== HNRNPDL (Heterogeneous nuclear ribonucleoprotein D-like isoform a), Sus scrofa ==

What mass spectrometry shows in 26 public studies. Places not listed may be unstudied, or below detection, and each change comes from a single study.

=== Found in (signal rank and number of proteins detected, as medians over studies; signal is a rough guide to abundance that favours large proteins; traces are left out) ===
- pancreatic ductal organoids | #180 of 8300 (1 study)
- lung | #310 of 4200 (2 studies, 190 to 440)
- lung | #320 of 2800 (2 studies, 250 to 380)
- airway leukocytes | #300 of 2400 (1 study)
- liver | #630 of 5600 (1 study)
- pancreas | #710 of 6500 (2 studies, 680 to 740)
- longissimus dorsi muscle | #680 of 5100 (1 study)
- IPEC-J2 cells (Sus scrofa with Salmonella enterica) | #490 of 2100 (1 study)
- endometrium | #820 of 5100 (1 study)
- skeletal muscle | #660 of 3000 (1 study)
- cerebral cortex | #840 of 4600 (1 study)
- cecum | #790 of 3500 (1 study)
- breast | #630 of 2200 (1 study)
- peripheral blood mononuclear cells | #730 of 2800 (1 study)
- ileum | #890 of 3300 (1 study)
- anterior pituitary cells | #1300 of 6400 (1 study)
- skeletal muscle | #490 of 780 (1 study)
- granulosa cells | #980 of 3100 (1 study)
- proximal colon | #1100 of 3500 (1 study)
- distal colon | #1100 of 3200 (1 study)
- artery | #890 of 2100 (1 study)
- IPEC-J2 cells | #910 of 2000 (1 study)
- lung upper lobe | #1100 of 2900 (1 study)
- lung lower lobe | #1200 of 3200 (1 study)
- jejunum (Sus scrofa domesticus with Porcine epidemic diarrhea virus) | #760 of 1300 (1 study)
- caudate nucleus | #1500 of 5100 (1 study)
- stomach fundus | #1000 of 2400 (1 study)
- duodenum | #1300 of 3500 (1 study)
- glomerulus | #800 of 1400 (1 study)
- jejunum | #860 of 1300 (1 study)
- jejunum | #1500 of 3500 (1 study)
- heart left ventricle | #1600 of 3500 (1 study)
- stomach pylorus | #1500 of 3000 (1 study)
- kidney | #2000 of 3300 (1 study)
- pituitary gland | #3600 of 6400 (1 study)

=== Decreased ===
- 240 days vs 60 days of age [backfat of Ningxiang barrow pigs]: 1.4× (n=3)
- 6 months vs 0 months old, large-body Lijiang pigs [longissimus dorsi muscle of large-body Lijiang pigs]: 1.8× (n=3)
- 6 months vs 0 months old, small-body Lijiang pigs [longissimus dorsi muscle of small-body Lijiang pigs]: 1.5× (n=3)